== At1g26320 (Zinc-binding dehydrogenase family protein), Arabidopsis thaliana [AT1G26320] ==

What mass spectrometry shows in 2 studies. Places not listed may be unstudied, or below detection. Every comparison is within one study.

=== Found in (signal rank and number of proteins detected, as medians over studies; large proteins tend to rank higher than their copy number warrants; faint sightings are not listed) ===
whole plant | #4500 of 10000 (1 study)

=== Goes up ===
carbon starvation vs control with carbon [Arabidopsis thaliana Col-0 plants]: 3-fold (n=4)
carbon starvation vs control with carbon, in atg5 knockout [Arabidopsis thaliana plants]: 15-fold (n=4)
carbon starvation vs control with carbon, in atg7 knockout [Arabidopsis thaliana plants]: 3.9-fold (n=4)
carbon starvation vs control with carbon, in atg8 nine-gene mutant [Arabidopsis thaliana plants]: 6.2-fold (n=4)